Title: Trypanosoma brucei Putative Phosphatase/Protein of unknown function DUF89, putative (Tb927.7.5210)

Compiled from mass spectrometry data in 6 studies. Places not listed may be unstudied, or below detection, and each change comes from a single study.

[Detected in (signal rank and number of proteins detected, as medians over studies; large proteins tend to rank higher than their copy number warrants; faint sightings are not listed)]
  bloodstream form | rank 720 of 3900 (1 study)
  cultured cells | rank 790 of 3700 (4 studies, 410 to 980)

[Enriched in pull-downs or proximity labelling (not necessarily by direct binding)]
  streptavidin pull-downs of biotinylated proteins from Trypanosoma brucei bloodstream-form cells; PABP1-TurboID pull-down vs untagged wild-type control: quantified only in PABP1 bait (n=3)